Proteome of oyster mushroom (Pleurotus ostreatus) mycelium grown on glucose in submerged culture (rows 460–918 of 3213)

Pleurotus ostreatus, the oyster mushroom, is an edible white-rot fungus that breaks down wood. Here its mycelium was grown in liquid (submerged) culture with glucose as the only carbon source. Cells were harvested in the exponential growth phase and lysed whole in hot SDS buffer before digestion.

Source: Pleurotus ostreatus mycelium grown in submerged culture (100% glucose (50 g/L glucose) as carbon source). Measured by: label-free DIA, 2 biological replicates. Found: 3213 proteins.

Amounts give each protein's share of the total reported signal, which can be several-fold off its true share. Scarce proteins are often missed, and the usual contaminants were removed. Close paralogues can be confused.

Gene name	Protein name	Abundance (ppm)
PLEOSDRAFT_1111081	DUF2235 domain-containing protein	290
PLEOSDRAFT_1114125	Glycoside hydrolase family 30 protein	290
PLEOSDRAFT_1064622	Coatomer subunit beta	290
PLEOSDRAFT_160636	Carboxylic ester hydrolase	290
PLEOSDRAFT_1088056	Acetyl-CoA hydrolase	290
PLEOSDRAFT_1110948	Plasma membrane ATPase	290
PLEOSDRAFT_1067159	Chitin deacetylase	290
PLEOSDRAFT_1093492	Amidohydro-rel domain-containing protein	290
COX5A	Cytochrome c oxidase subunit 6, mitochondrial	290
PLEOSDRAFT_1054926	Eukaryotic peptide chain release factor GTP-binding subunit	280
PLEOSDRAFT_1037108	Scavenger mRNA decapping enzyme	280
PLEOSDRAFT_1053360	Hsp10-like protein	280
PLEOSDRAFT_1113637	Ysc84 domain-containing protein	280
PLEOSDRAFT_1076966	Alpha-mannosidase	280
PLEOSDRAFT_1088756	T-complex protein 1 subunit gamma	280
PLEOSDRAFT_1055810	P-loop containing nucleoside triphosphate hydrolase protein	280
PLEOSDRAFT_1061285	H(+)-transporting two-sector ATPase	280
PLEOSDRAFT_1091812	Protein transport protein SEC23	280
PLEOSDRAFT_1058212	CULLIN_2 domain-containing protein	280
PLEOSDRAFT_1061805	Lysine--tRNA ligase	280
PLEOSDRAFT_1108467	GMC oxidoreductase	280
PLEOSDRAFT_1110514	HMA domain-containing protein	280
PLEOSDRAFT_1057855	Vacuolar protein sorting-associated protein 45	280
PLEOSDRAFT_1049175	Glycine--tRNA ligase	280
PLEOSDRAFT_1067734	Macrofage activating glycoprotein	280
PLEOSDRAFT_52778	AAA family ATPase	280
PLEOSDRAFT_41213	MaoC-like domain-containing protein	270
PLEOSDRAFT_174057	Importin N-terminal domain-containing protein	270
PLEOSDRAFT_1093612	FAA_hydrolase domain-containing protein	270
NDUFV1	NADH dehydrogenase [ubiquinone] flavoprotein 1, mitochondrial	270
PLEOSDRAFT_1061512	eRF1_1 domain-containing protein	270
PLEOSDRAFT_1059166	RRM domain-containing protein	270
PLEOSDRAFT_1066595	Transaldolase	270
PLEOSDRAFT_1094340	Ras-like protein	270
PLEOSDRAFT_1094603	Autophagy-related protein 1	270
PLEOSDRAFT_1075581	CYTOSOL_AP domain-containing protein	270
PLEOSDRAFT_1042195	AB hydrolase-1 domain-containing protein	270
PLEOSDRAFT_1022322	2'-phosphotransferase	270
PLEOSDRAFT_1057892	MADS-box domain-containing protein	270
PLEOSDRAFT_1091468	Guanine nucleotide-binding protein subunit gamma	270
PLEOSDRAFT_1091549	AMP-binding domain-containing protein	270
PLEOSDRAFT_1089829	M20_dimer domain-containing protein	270
PLEOSDRAFT_1092884	Aldedh domain-containing protein	260
PLEOSDRAFT_1090677	Inosine-5'-monophosphate dehydrogenase	260
PLEOSDRAFT_1113751	G-alpha-domain-containing protein	260
PLEOSDRAFT_1058013	tRNA-binding domain-containing protein	260
PLEOSDRAFT_1065814	Actin-related protein 2	260
PLEOSDRAFT_1113817	Rieske domain-containing protein	260
PLEOSDRAFT_1114733	Phospholipase	260
PLEOSDRAFT_1110690	Uridylate kinase	260
PLEOSDRAFT_1061134	T-complex protein 1 subunit delta	260
PLEOSDRAFT_1062047	Macrofage activating glycoprotein	260
PLEOSDRAFT_1053128	WW domain-containing protein	260
PLEOSDRAFT_1090596	ATP synthase F1 subunit epsilon	260
PLEOSDRAFT_1094905	Proline--tRNA ligase	260
PRT1	Eukaryotic translation initiation factor 3 subunit B	250
PLEOSDRAFT_153087	Aldo_ket_red domain-containing protein	250
PLEOSDRAFT_1090207	Mitochondrial import receptor subunit tom22	250
PLEOSDRAFT_1093381	PALP domain-containing protein	250
PLEOSDRAFT_1034365	Homoserine dehydrogenase	250
PLEOSDRAFT_1075764	RRM domain-containing protein	250
PLEOSDRAFT_1090764	Copper radical oxidase	250
PLEOSDRAFT_25974	VWFA domain-containing protein	250
PLEOSDRAFT_1102839	Acyl-CoA oxidase	250
PLEOSDRAFT_1081924	COP9 signalosome complex subunit 6	250
PLEOSDRAFT_1111906	Alpha/beta-hydrolase	250
PLEOSDRAFT_1077381	Dolichyl-diphosphooligosaccharide--protein glycotransferase	250
PLEOSDRAFT_1077982	Oxoglutarate dehydrogenase (succinyl-transferring)	250
PLEOSDRAFT_173501	Piwi-domain-containing protein	250
PLEOSDRAFT_1111275	N-acetylmuramoyl-L-alanine amidase domain-containing protein	250
PLEOSDRAFT_1075402	T-complex protein 1 subunit eta	250
PLEOSDRAFT_1048718	HMG box domain-containing protein	250
PLEOSDRAFT_28329	Protein kinase domain-containing protein	250
PLEOSDRAFT_1078511	AB hydrolase-1 domain-containing protein	250
PLEOSDRAFT_1055210	Aspartyl aminopeptidase	240
ALA1	Alanine--tRNA ligase	240
PLEOSDRAFT_1093866	Copper radical oxidase	240
PLEOSDRAFT_1039228	Pyruvate dehydrogenase E1 component subunit beta	240
PLEOSDRAFT_170255	F-box domain-containing protein	240
PLEOSDRAFT_1090402	Alpha,alpha-trehalose-phosphate synthase (UDP-forming)	240
PLEOSDRAFT_1097781	SCP2 domain-containing protein	240
PLEOSDRAFT_1065325	Cytochrome b5 heme-binding domain-containing protein	240
PLEOSDRAFT_1091334	Pyruvate dehydrogenase E1 component subunit alpha	240
PLEOSDRAFT_1064490	Vesicular-fusion protein SEC18	240
PLEOSDRAFT_1112867	AhpC/TSA antioxidant enzyme-domain-containing protein	240
PLEOSDRAFT_1099644	Mitochondrial protein import protein MAS5	240
PLEOSDRAFT_170485	AAA domain-containing protein	240
PLEOSDRAFT_1069266	PPIase cyclophilin-type domain-containing protein	240
PLEOSDRAFT_1101265	BAR-domain-containing protein	240
PLEOSDRAFT_1113512	Hsp90 chaperone protein kinase-targeting subunit	230
PLEOSDRAFT_61816	Glycoside hydrolase family 13 protein	230
PLEOSDRAFT_1040614	MIF4G domain-containing protein	230
PLEOSDRAFT_40761	NAD-specific glutamate dehydrogenase	230
PLEOSDRAFT_173733	Transcription factor	230
PLEOSDRAFT_1090652	Malate dehydrogenase	230
PLEOSDRAFT_1069103	NAD(P)-binding protein	230
PLEOSDRAFT_1039242	Proteasome subunit alpha type	230
PLEOSDRAFT_1067547	T-complex protein 1 subunit epsilon	230
NDUFA8	NADH-ubiquinone oxidoreductase	230
PLEOSDRAFT_1032791	Peptide-N4-(N-acetyl-beta-glucosaminyl)asparagine amidase A	230
PLEOSDRAFT_1091819	Mitochondrial glyco protein	230
PLEOSDRAFT_22618	ATP-dependent RNA helicase dhh1	230
PLEOSDRAFT_1052588	V-type proton ATPase subunit H	230
PLEOSDRAFT_1060769	Phosphoglycerate mutase (2,3-diphosphoglycerate-independent)	230
PLEOSDRAFT_1089612	Uncharacterized protein	230
PLEOSDRAFT_1093093	PKS_ER domain-containing protein	230
PLEOSDRAFT_1059568	Protein kinase domain-containing protein	230
PLEOSDRAFT_155740	SecE/sec61-gamma protein	230
PLEOSDRAFT_1064869	Glucose-6-phosphate isomerase	220
PLEOSDRAFT_1092500	Coatomer subunit gamma	220
PLEOSDRAFT_1095208	VWFA domain-containing protein	220
PLEOSDRAFT_1087797	Guanine nucleotide-binding protein subunit gamma	220
PLEOSDRAFT_1112295	ATP-dependent RNA helicase FAL1	220
PLEOSDRAFT_1068669	Proteasome endopeptidase complex	220
PLEOSDRAFT_1045574	Peptidase S28	220
PLEOSDRAFT_1056411	Flavodoxin-like domain-containing protein	220
PLEOSDRAFT_1053406	Small nuclear ribonucleoprotein Sm D1	220
PLEOSDRAFT_1065748	Squalene synthase	220
PLEOSDRAFT_1055985	PLP-dependent transferase	220
PLEOSDRAFT_1094374	Fungal_trans domain-containing protein	220
PLEOSDRAFT_40162	Peptidylprolyl isomerase	220
PLEOSDRAFT_1111698	Fungal_trans domain-containing protein	220
PLEOSDRAFT_166222	Phosphoglycerate dehydrogenase	220
PLEOSDRAFT_1090482	PKS_ER domain-containing protein	220
PLEOSDRAFT_1043960	Phosphatidylinositol transfer protein SFH5	220
PLEOSDRAFT_52019	DNase I-like protein	220
PLEOSDRAFT_1088081	DJ-1_PfpI domain-containing protein	220
PLEOSDRAFT_20571	Endothelin-converting enzyme 1	210
PLEOSDRAFT_1060380	Alginate_lyase domain-containing protein	210
PLEOSDRAFT_1108980	Epimerase domain-containing protein	210
PLEOSDRAFT_1079957	Peptide hydrolase	210
PLEOSDRAFT_1104257	EthD domain-containing protein	210
NDUFA2	NDUFA2, NADH:ubiquinone oxidoreductase 10.5kD subunit	210
PLEOSDRAFT_53109	DNA_mis_repair domain-containing protein	210
PLEOSDRAFT_1054175	Sla2 Src like adaptor 2	210
PLEOSDRAFT_1094621	Peptide hydrolase	210
PLEOSDRAFT_1084879	Beta-galactosidase	210
PLEOSDRAFT_1074639	Glycoside hydrolase family 15 protein	210
PLEOSDRAFT_1060105	Protein GVP36	210
PLEOSDRAFT_51540	Biotin carboxylase	210
PLEOSDRAFT_61651	Actin-related protein 2/3 complex subunit 4	210
PLEOSDRAFT_1087624	M20_dimer domain-containing protein	210
PLEOSDRAFT_1057262	AP-1 complex subunit gamma	210
PLEOSDRAFT_1056973	Coronin	210
PLEOSDRAFT_177264	SIN1-domain-containing protein	210
TIF6	Eukaryotic translation initiation factor 6	210
PLEOSDRAFT_1024554	HpcH_HpaI domain-containing protein	210
PLEOSDRAFT_1110638	Histone H1	210
PLEOSDRAFT_1112954	AB hydrolase-1 domain-containing protein	210
PLEOSDRAFT_1039684	Phenylalanine--tRNA ligase	210
PLEOSDRAFT_1039202	Mitochondrial genome maintenance protein MGM101	210
PLEOSDRAFT_1105014	Peptidase S28	210
PLEOSDRAFT_1052797	Carboxypeptidase	210
ADK1	Adenylate kinase	210
PLEOSDRAFT_1065637	Glycoside hydrolase family 31 protein	210
PLEOSDRAFT_1111604	AB hydrolase-1 domain-containing protein	210
PLEOSDRAFT_172208	NAD(P)-binding protein	210
PLEOSDRAFT_1110350	YTH domain-containing protein	210
PLEOSDRAFT_1026341	RRM domain-containing protein	210
PLEOSDRAFT_1112299	1,4-alpha-glucan-branching enzyme	210
PLEOSDRAFT_1062065	PSDC domain-containing protein	210
PLEOSDRAFT_175905	Alpha/beta-hydrolase	210
PLEOSDRAFT_1050244	Histidine kinase	200
PLEOSDRAFT_1102436	AB hydrolase-1 domain-containing protein	200
PLEOSDRAFT_1062348	Porphobilinogen deaminase	200
PLEOSDRAFT_1078203	Ribosomal protein L6	200
PLEOSDRAFT_62304	Protein transport protein SEC31	200
PLEOSDRAFT_1035282	alpha-1,2-Mannosidase	200
PLEOSDRAFT_1067716	Cytochrome P450	200
PLEOSDRAFT_1021177	Glycoside hydrolase family 16 protein	200
PLEOSDRAFT_1055991	BAR domain-containing protein	200
PLEOSDRAFT_50782	Glutaryl-CoA dehydrogenase	200
PLEOSDRAFT_39703	W2 domain-containing protein	200
PLEOSDRAFT_1103731	IgGFc_binding domain-containing protein	200
PLEOSDRAFT_1062909	Mitochondrial carrier	200
PLEOSDRAFT_1044936	Prohibitin	200
PLEOSDRAFT_1094465	Thioredoxin domain-containing protein	200
QCR6	QCR6, subunit of the ubiquinol cytochrome-c reductase complex	200
PLEOSDRAFT_1053973	CPSF_A domain-containing protein	200
PLEOSDRAFT_1044754	Sm domain-containing protein	200
PLEOSDRAFT_1113902	Trehalase	200
PLEOSDRAFT_1113947	DUF4139 domain-containing protein	200
PLEOSDRAFT_1105627	DLH domain-containing protein	200
PLEOSDRAFT_1061975	ADF-H domain-containing protein	200
PLEOSDRAFT_1053009	Arginine--tRNA ligase	200
PLEOSDRAFT_1067221	DnaJ_C domain-containing protein	200
NDUFV2	NDUFV2, NADH dehydrogenase 24 kd subunit	200
PLEOSDRAFT_3428	AB hydrolase-1 domain-containing protein	200
PLEOSDRAFT_19728	Pre-mRNA-splicing factor RBM22	200
PLEOSDRAFT_1091554	T-complex protein 1 subunit alpha	200
PLEOSDRAFT_1090372	ATP-dependent RNA helicase DBP2	200
PLEOSDRAFT_1036410	Histidine--tRNA ligase	200
PLEOSDRAFT_1094915	Cell morphogenesis protein	200
PLEOSDRAFT_1059989	AAA domain-containing protein	200
PLEOSDRAFT_1101706	Glycine cleavage system H protein	190
PLEOSDRAFT_1065295	Copper radical oxidase	190
PLEOSDRAFT_1040078	Small nuclear ribonucleoprotein G	190
PLEOSDRAFT_1114671	Pre-mRNA splicing helicase	190
SDH2	Succinate dehydrogenase [ubiquinone] iron-sulfur subunit, mitochondrial	190
PLEOSDRAFT_1089021	PCI domain-containing protein	190
PLEOSDRAFT_1107749	N-acetyltransferase domain-containing protein	190
NDUFS2	NDUFS2, NADH ubiquinone oxidoreductase 49 kd subunit	190
PLEOSDRAFT_35660	V-SNARE coiled-coil homology domain-containing protein	190
PLEOSDRAFT_1036095	Proteasome subunit beta	190
PLEOSDRAFT_1066219	Clathrin heavy chain	190
PLEOSDRAFT_1114673	Glycogen [starch] synthase	190
PLEOSDRAFT_1111461	Acyl carrier protein	190
PLEOSDRAFT_1087948	Hydroxyacylglutathione hydrolase	190
PLEOSDRAFT_1100408	Malate dehydrogenase	190
PLEOSDRAFT_1037343	GMC_OxRdtase_N domain-containing protein	190
PLEOSDRAFT_1053140	Aldo_ket_red domain-containing protein	190
PLEOSDRAFT_1111844	Secreted protein	190
PLEOSDRAFT_1067805	Methyltranfer_dom domain-containing protein	190
PLEOSDRAFT_1068209	PNP_UDP_1 domain-containing protein	190
PLEOSDRAFT_1111193	NAD(P)-binding protein	190
PLEOSDRAFT_1089747	Thioredoxin domain-containing protein	190
PLEOSDRAFT_1068235	Sm domain-containing protein	190
PLEOSDRAFT_1071002	HIG1 domain-containing protein	190
PLEOSDRAFT_1088225	S1 motif domain-containing protein	190
PLEOSDRAFT_1036108	NIPSNAP domain-containing protein	190
PLEOSDRAFT_1071767	Alanine--glyoxylate transaminase	190
PLEOSDRAFT_1047848	AB hydrolase-1 domain-containing protein	190
PLEOSDRAFT_1078690	Eukaryotic translation initiation factor 4C	190
PLEOSDRAFT_1092332	Phosphoacetylglucosamine mutase	190
PLEOSDRAFT_1062572	Vigilin	190
PLEOSDRAFT_1094205	Calponin homology domain-containing protein	180
PLEOSDRAFT_1102759	CCT-beta	180
PLEOSDRAFT_1091508	Glycylpeptide N-tetradecanoyltransferase	180
PLEOSDRAFT_1063776	Glycoside hydrolase family 105 protein	180
PLEOSDRAFT_1039266	Aspartate-semialdehyde dehydrogenase	180
PLEOSDRAFT_1046070	AAA domain-containing protein	180
PLEOSDRAFT_1071507	EF-hand	180
PLEOSDRAFT_1093452	Ras-domain-containing protein	180
PLEOSDRAFT_1105781	WD_REPEATS_REGION domain-containing protein	180
PLEOSDRAFT_1060777	Fe2OG dioxygenase domain-containing protein	180
PLEOSDRAFT_61366	CRAL-TRIO domain-containing protein	180
PLEOSDRAFT_37280	Leucine--tRNA ligase	180
PLEOSDRAFT_1089208	Peptidase S59 domain-containing protein	180
PLEOSDRAFT_1090768	Aldedh domain-containing protein	180
PLEOSDRAFT_1110373	Ras-domain-containing protein	180
PLEOSDRAFT_1094527	Ser-Thr-rich glycosyl-phosphatidyl-inositol-anchored membrane family-domain-containing protein	180
PLEOSDRAFT_1037837	RuvB-like helicase	180
PLEOSDRAFT_1062901	CN hydrolase domain-containing protein	180
PLEOSDRAFT_175834	PKS_ER domain-containing protein	180
PLEOSDRAFT_1047807	Carboxylic ester hydrolase	180
PLEOSDRAFT_36612	AMP_N domain-containing protein	180
PLEOSDRAFT_52368	Protein phosphatase 1 regulatory subunit 7	180
PLEOSDRAFT_1091507	Vacuolar ATP synthase subunit D	180
PLEOSDRAFT_176123	SBDS domain-containing protein	180
PLEOSDRAFT_1113377	Glycoside hydrolase family 35 protein	180
PLEOSDRAFT_1090303	TPR_REGION domain-containing protein	180
PLEOSDRAFT_1040351	Carboxylic ester hydrolase	180
PLEOSDRAFT_156657	DJ-1_PfpI domain-containing protein	180
PLEOSDRAFT_1059065	AMP-binding domain-containing protein	180
PLEOSDRAFT_1088576	Septin-type G domain-containing protein	180
PLEOSDRAFT_1035349	Serine/threonine-protein phosphatase	180
PLEOSDRAFT_1087970	Aldo_ket_red domain-containing protein	170
PLEOSDRAFT_1054608	Glutaredoxin domain-containing protein	170
PLEOSDRAFT_1044084	Phosphomannomutase	170
PLEOSDRAFT_1097157	PKS_ER domain-containing protein	170
PLEOSDRAFT_1064585	Glycoside hydrolase family 16 protein	170
NDUFB9	NADH dehydrogenase [ubiquinone] 1 beta subcomplex subunit 9	170
PLEOSDRAFT_1038297	CipC protein	170
PLEOSDRAFT_1111329	Chitin deacetylase	170
PLEOSDRAFT_1088171	CHCH domain-containing protein	170
PLEOSDRAFT_52752	Adenylosuccinate lyase	170
PLEOSDRAFT_169991	Glycosyltransferase family 1 protein	170
PLEOSDRAFT_171277	Sphingolipid C9-methyltransferase	170
PLEOSDRAFT_1057224	Dynein light chain	170
PLEOSDRAFT_1091412	Dipeptidyl peptidase 3	170
PLEOSDRAFT_21661	Tautomerase/MIF	170
PLEOSDRAFT_1028105	RRM domain-containing protein	170
PLEOSDRAFT_1047612	Cytochrome b5 heme-binding domain-containing protein	170
PLEOSDRAFT_159574	Protein kinase domain-containing protein	170
PLEOSDRAFT_34588	Aldo_ket_red domain-containing protein	170
PLEOSDRAFT_1098291	Ca2+-binding actin-bundling protein	170
PLEOSDRAFT_1111325	Tricalbin	170
PLEOSDRAFT_161377	RRM domain-containing protein	170
PLEOSDRAFT_159618	Lectin	170
PLEOSDRAFT_1111510	Glucose-6-phosphate 1-epimerase	160
PLEOSDRAFT_1080521	AAA domain-containing protein	160
PLEOSDRAFT_1046785	Homocitrate synthase	160
PLEOSDRAFT_1114460	TcdB_toxin_midN domain-containing protein	160
PLEOSDRAFT_1054135	PCI domain-containing protein	160
PLEOSDRAFT_1099171	Arginosuccinase	160
PLEOSDRAFT_60756	Tryptophan synthase	160
PLEOSDRAFT_1062349	Shwachman-Bodian-diamond syndrome protein	160
PLEOSDRAFT_1089027	HSF_DOMAIN domain-containing protein	160
PLEOSDRAFT_1090424	Actin family	160
PLEOSDRAFT_1054466	Exocyst complex component EXO84	160
NDUFS4	NADH dehydrogenase [ubiquinone] iron-sulfur protein 4, mitochondrial	160
PLEOSDRAFT_1054407	GTP-binding protein RAB5	160
NIP1	Eukaryotic translation initiation factor 3 subunit C	160
PLEOSDRAFT_1064641	Guanine nucleotide-binding protein subunit alpha	160
PLEOSDRAFT_1079235	FAD_binding_3 domain-containing protein	160
PLEOSDRAFT_1094347	Valine--tRNA ligase	160
PLEOSDRAFT_173292	RuvB-like helicase	160
PLEOSDRAFT_1075208	ATP-grasp domain-containing protein	160
PLEOSDRAFT_1111305	Prenylcys_lyase domain-containing protein	160
PLEOSDRAFT_1092461	UDP-N-acetylglucosamine pyrophosphorylase	160
PLEOSDRAFT_35997	Aldedh domain-containing protein	160
PLEOSDRAFT_1075002	54S ribosomal protein L32, mitochondrial	160
PLEOSDRAFT_1040766	Enoyl-CoA hydratase	160
PLEOSDRAFT_1094156	JAB_MPN domain-containing protein	160
PLEOSDRAFT_1051814	eIF2B_5 domain-containing protein	160
PLEOSDRAFT_1042544	Allantoinase	160
PLEOSDRAFT_50927	Very-long-chain 3-oxoacyl-CoA reductase	160
PLEOSDRAFT_1067068	Arf-GAP domain-containing protein	160
PLEOSDRAFT_28467	Amidohydro-rel domain-containing protein	160
PLEOSDRAFT_1064317	Prefoldin beta-like protein	160
PLEOSDRAFT_1053697	ARM repeat-containing protein	160
PLEOSDRAFT_1110795	Lysine decarboxylase-like protein	160
PLEOSDRAFT_1065355	T-complex protein 1 subunit zeta	160
PLEOSDRAFT_1110788	Dynamin-type G domain-containing protein	160
PLEOSDRAFT_1016318	Histone H2A	160
PLEOSDRAFT_1093086	Aldedh domain-containing protein	160
PLEOSDRAFT_1092243	Acetyltransferase component of pyruvate dehydrogenase complex	160
PLEOSDRAFT_1112696	mRNA export factor elf1	160
PLEOSDRAFT_1044908	2-oxoisovalerate dehydrogenase subunit alpha	160
PLEOSDRAFT_1035913	Pre-mRNA-processing factor 19	160
PLEOSDRAFT_1066454	GTP cyclohydrolase II	160
PLEOSDRAFT_1038004	Eukaryotic translation initiation factor 5B	160
PLEOSDRAFT_1089496	Rpel repeat protein	160
PLEOSDRAFT_1053760	Ras-related protein Rab7	160
PLEOSDRAFT_1110221	J domain-containing protein	160
PLEOSDRAFT_1093484	DNA replication licensing factor MCM2	160
PLEOSDRAFT_1041271	Acetohydroxy-acid synthase small subunit	160
PLEOSDRAFT_1056866	Inositol-3-phosphate synthase	160
PLEOSDRAFT_1091941	ANAPC4_WD40 domain-containing protein	150
PLEOSDRAFT_1046650	Obg-like ATPase 1	150
PLEOSDRAFT_1054917	ABC transporter domain-containing protein	150
PLEOSDRAFT_185889	Proteasome subunit alpha type	150
PLEOSDRAFT_1111576	26S proteasome regulatory subunit RPN2	150
PLEOSDRAFT_1077621	Mitochondrial fission 1 protein	150
PLEOSDRAFT_1091865	Coatomer subunit alpha	150
PLEOSDRAFT_1088157	Serine--tRNA ligase	150
BNA5	Kynureninase	150
PLEOSDRAFT_157761	Metallophos domain-containing protein	150
PLEOSDRAFT_1072706	Ribose-5-phosphate isomerase	150
PLEOSDRAFT_1052717	Glutathione reductase	150
PLEOSDRAFT_1032427	Nudix hydrolase domain-containing protein	150
PLEOSDRAFT_1090672	Glyceraldehyde-3-phosphate dehydrogenase	150
PLEOSDRAFT_28905	N-acetyltransferase domain-containing protein	150
PLEOSDRAFT_1036072	Sugar phosphate phosphatase	150
PLEOSDRAFT_1056755	Clathrin light chain	150
NDUFS3	NDUFS3, NADH-ubiquinone oxidoreductase 30.4 kDa subunit	150
PLEOSDRAFT_1094120	Phospho-2-dehydro-3-deoxyheptonate aldolase	150
PLEOSDRAFT_1111981	PRTase-like protein	150
PLEOSDRAFT_1013952	Fibronectin type-III domain-containing protein	150
PLEOSDRAFT_1096842	GRIP domain-containing protein	150
PLEOSDRAFT_1101731	Sphingolipid long chain base-responsive protein PIL1	150
PLEOSDRAFT_1033460	DNase I-like protein	150
PLEOSDRAFT_1036388	Terminase	150
PLEOSDRAFT_1097623	FACT complex subunit POB3	150
PLEOSDRAFT_1094321	ClpP/crotonase	150
PLEOSDRAFT_1105826	Sm domain-containing protein	150
PLEOSDRAFT_1077055	Carbohydrate esterase family 9 protein	150
PLEOSDRAFT_1074008	Aldedh domain-containing protein	150
PLEOSDRAFT_1110861	Mitochondrial carrier protein	140
PLEOSDRAFT_29106	Glucoamylase	140
PLEOSDRAFT_1094309	PKS_ER domain-containing protein	140
PLEOSDRAFT_1054697	Thiolase	140
PLEOSDRAFT_1112663	LAG1-DNAbind-domain-containing protein	140
PLEOSDRAFT_174437	ATP-dependent 6-phosphofructokinase	140
PLEOSDRAFT_171081	DUF1708 domain-containing protein	140
PLEOSDRAFT_1059702	Peptide hydrolase	140
PLEOSDRAFT_1095962	Succinate--CoA ligase	140
PLEOSDRAFT_159019	Dihydroxyacetone kinase 1	140
PLEOSDRAFT_1092385	Nop domain-containing protein	140
PLEOSDRAFT_1034059	Translocation protein sec66	140
PLEOSDRAFT_1032808	Amidohydro-rel domain-containing protein	140
PLEOSDRAFT_1057132	Protein phosphatase PP2A regulatory subunit B	140
PLEOSDRAFT_1061472	Glutamate synthase (NADH)	140
PLEOSDRAFT_1091621	FACT complex subunit	140
PLEOSDRAFT_1052657	PKS_ER domain-containing protein	140
PLEOSDRAFT_1061019	Acyl-CoA dehydrogenase NM domain-like protein	140
PLEOSDRAFT_1053579	Rab-type small GTP-binding protein	140
PLEOSDRAFT_1092754	Gamma interferon inducible lysosomal thiol reductase	140
PLEOSDRAFT_1102085	Thioredoxin domain-containing protein	140
PLEOSDRAFT_1061289	AAA domain-containing protein	140
PLEOSDRAFT_1091713	V-type proton ATPase subunit a	140
PLEOSDRAFT_172640	Coatomer subunit delta	140
PLEOSDRAFT_50760	Ubiquitin-like modifier HUB1	140
PLEOSDRAFT_1060345	Chitin synthase	140
PLEOSDRAFT_1113758	ATP-dependent RNA helicase DBP5	140
PLEOSDRAFT_1093748	Dolichyl-phosphate-mannose--protein mannosyltransferase	140
PLEOSDRAFT_1092161	Protein kinase domain-containing protein	140
PLEOSDRAFT_1049538	WH1-domain-containing protein	140
PLEOSDRAFT_1056786	Mitochondrial carrier	140
PLEOSDRAFT_1058604	Ubiquitin-like modifier-activating enzyme ATG7	140
PLEOSDRAFT_1047285	PH domain-containing protein	140
PLEOSDRAFT_1063873	Acyl-CoA dehydrogenase NM domain-like protein	140
PLEOSDRAFT_1114456	Pyr_redox_2 domain-containing protein	140
PLEOSDRAFT_1073785	Anthranilate synthase	140
PLEOSDRAFT_1041327	UV excision repair protein RAD23	140
CAO2	Amine oxidase	140
PLEOSDRAFT_1031712	Glycoside hydrolase family 88 protein	140
PLEOSDRAFT_53382	Peptidyl-prolyl cis-trans isomerase	140
PLEOSDRAFT_173755	Carbohydrate-binding module family 13 protein	140
PLEOSDRAFT_1032941	Metallo-dependent phosphatase	130
PLEOSDRAFT_1043291	Peptide-methionine (R)-S-oxide reductase	130
PLEOSDRAFT_1097473	S-adenosyl-L-methionine-dependent methyltransferase	130
PLEOSDRAFT_1059472	Hydantoinase_B domain-containing protein	130
PLEOSDRAFT_1090141	Thioredoxin domain-containing protein	130
PLEOSDRAFT_1089196	Galactose mutarotase-like protein	130
PLEOSDRAFT_1060369	Carboxylic ester hydrolase	130
PLEOSDRAFT_49322	Beta_elim_lyase domain-containing protein	130
PLEOSDRAFT_1099549	PKS_ER domain-containing protein	130
PLEOSDRAFT_1090676	RRM domain-containing protein	130
PLEOSDRAFT_1064655	Sorting nexin-3	130
PLEOSDRAFT_1042143	Glutaredoxin domain-containing protein	130
PLEOSDRAFT_1092096	L51_S25_CI-B8 domain-containing protein	130
PLEOSDRAFT_1078749	Aminomethyltransferase	130
PLEOSDRAFT_1103742	DNA replication licensing factor MCM6	130
PLEOSDRAFT_1095408	ECH_2 domain-containing protein	130
PLEOSDRAFT_1091798	WD_REPEATS_REGION domain-containing protein	130
PLEOSDRAFT_162527	Acetoin reductase family protein	130
PLEOSDRAFT_61029	Translation initiation factor eIF4e	130
PLEOSDRAFT_1034076	Purine nucleoside phosphorylase	130
PLEOSDRAFT_49024	Ornithine carbamoyltransferase	130
PLEOSDRAFT_1094403	Methionine--tRNA ligase	130
PLEOSDRAFT_1052162	Mitochondrial import receptor subunit tom40	130
PLEOSDRAFT_167621	WD_REPEATS_REGION domain-containing protein	130
PLEOSDRAFT_1053874	Cytoplasmic protein	130
PLEOSDRAFT_1093271	Diphosphomevalonate decarboxylase	130
PLEOSDRAFT_1074572	Acylaminoacyl-peptidase	130
PLEOSDRAFT_1078885	4-aminobutyrate aminotransferase	130
PLEOSDRAFT_1026709	BHLH domain-containing protein	130
PLEOSDRAFT_1036786	H/ACA ribonucleoprotein complex subunit CBF5	130
PLEOSDRAFT_185722	t-SNARE coiled-coil homology domain-containing protein	130
PLEOSDRAFT_1089042	Uracil phosphoribosyltransferase	130
PLEOSDRAFT_25104	Nucleoporin POM33	130
PLEOSDRAFT_40905	PPM-type phosphatase domain-containing protein	130
PLEOSDRAFT_1058689	MICOS complex subunit MIC60	130
PLEOSDRAFT_1035867	TIP120 domain-containing protein	130
PLEOSDRAFT_159983	NAD-binding protein	130
PLEOSDRAFT_1089622	W2 domain-containing protein	130
PLEOSDRAFT_1049922	Orotate phosphoribosyltransferase	130
PLEOSDRAFT_60737	Proton-translocating NAD(P)(+) transhydrogenase	130
PLEOSDRAFT_1040156	mRNA 3'-end-processing protein RNA14	130
PLEOSDRAFT_1113928	CTP synthase	130
PLEOSDRAFT_1109515	N-terminal acetyltransferase A complex subunit nat1	130
PLEOSDRAFT_1094331	DNA-directed RNA polymerases I, II, and III subunit RPABC1	130
PLEOSDRAFT_1089490	ADP-ribosylation factor 6	130
PLEOSDRAFT_1092525	SMP-LTD domain-containing protein	130
NDUFA12	NADH dehydrogenase [ubiquinone] 1 alpha subcomplex subunit	130
PLEOSDRAFT_1066016	AAA domain-containing protein	130
PLEOSDRAFT_1113575	Protein-S-isoprenylcysteine O-methyltransferase	130
PLEOSDRAFT_1087819	Aldo_ket_red domain-containing protein	130
PLEOSDRAFT_1091635	3-hydroxyisobutyrate dehydrogenase	130
PLEOSDRAFT_1073757	E3 ubiquitin-protein ligase	130
ATP20	Subunit G of the mitochondrial F1F0 ATP synthase	130
PLEOSDRAFT_1065363	DUF4140 domain-containing protein	130
PLEOSDRAFT_1092197	Branched-chain-amino-acid aminotransferase	130
PLEOSDRAFT_1041897	Similar to	130
PLEOSDRAFT_1102329	NADH-cytochrome b5 reductase	130
PLEOSDRAFT_1069119	Actin-like ATPase domain-containing protein	130
PLEOSDRAFT_1074109	Phosphoglycerate mutase-like protein	130
TIF34	Eukaryotic translation initiation factor 3 subunit I	130